T8M16_80 – AT3g56750/T8M16_80, Arabidopsis thaliana [Q9LET2]

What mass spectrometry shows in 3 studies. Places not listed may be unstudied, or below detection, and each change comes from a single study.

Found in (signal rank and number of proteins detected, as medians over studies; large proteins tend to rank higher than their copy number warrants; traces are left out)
• whole plant  no. 2500 of 10000 (1 study)
• seed  no. 4000 of 7800 (1 study)

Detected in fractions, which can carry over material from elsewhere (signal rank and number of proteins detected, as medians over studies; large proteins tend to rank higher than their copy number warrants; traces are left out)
• seed, monosomes  no. 970 of 6300 (1 study)
• seed, polysomes  no. 1400 of 5300 (1 study)

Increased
• seeds of Arabidopsis thaliana accession Cvi-0 vs seeds of Arabidopsis thaliana accession Col-0; Cvi-0 vs Col-0, imbibed seeds, monosomal fraction: 2.1x (n=3)

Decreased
• seeds of Arabidopsis thaliana accession Col-0; imbibed (48 h) vs after-ripened seeds, monosomal fraction: 8.4x (n=3)
• seeds of Arabidopsis thaliana accession Cvi-0; imbibed (48 h) vs after-ripened seeds, monosomal fraction: 4.1x (n=3)